## Pseudomonas aeruginosa Probable adhesion protein (PA2407)

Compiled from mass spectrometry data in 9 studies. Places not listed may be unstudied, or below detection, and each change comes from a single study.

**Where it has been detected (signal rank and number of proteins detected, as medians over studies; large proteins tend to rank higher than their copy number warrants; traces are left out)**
  cultured cells	no. 1100 of 3300 (7 studies, 360 to 2800)
  cultured cells (Pseudomonas aeruginosa with Pseudomonas phage phiKZ)	no. 1600 of 3000 (2 studies, 1200 to 2000)
  cultured cells (Pseudomonas aeruginosa with Pseudomonas phage WCHPA-P1)	no. 1900 of 3400 (1 study)